**Serum metabolites in adult zebrafish given antimicrobials versus untreated controls**

Adult zebrafish were kept in autoclaved water, either plain or containing penicillin, streptomycin, kanamycin, ampicillin and amphotericin B, to deplete the gut microbiota. Serum was prepared from blood collected by centrifugation from a tail-fin cut. It was profiled by HILIC LC-MS in negative ion mode.

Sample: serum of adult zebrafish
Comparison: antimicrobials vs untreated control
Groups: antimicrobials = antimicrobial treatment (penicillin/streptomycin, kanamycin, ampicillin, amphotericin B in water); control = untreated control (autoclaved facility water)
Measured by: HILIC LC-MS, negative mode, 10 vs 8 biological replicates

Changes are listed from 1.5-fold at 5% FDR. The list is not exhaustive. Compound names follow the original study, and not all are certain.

Of 134 compounds compared, 4 were higher and 5 lower in “antimicrobials” than in “control”.

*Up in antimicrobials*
N-Formylmethionine — 9.1x, q=7e-09
Lumichrome — 4.1x, q=0.02
N-Acetylmethionine — 2.3x, q=0.04
Lactic acid — 1.6x, q=0.02

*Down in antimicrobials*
2-Methylpropanal — 4.2x, q=0.0001
N-Acetylleucine — 3.1x, q=0.007
Proline — 2.7x, q=0.002
2-Hydroxy-4-(methylthio)butyric acid — 2.6x, q=0.005
N-Acetylphenylalanine — 1.7x, q=0.04

N-formylmethionine and lumichrome, a breakdown product of riboflavin, are clearly higher in treated serum. N-acetylleucine and proline are lower.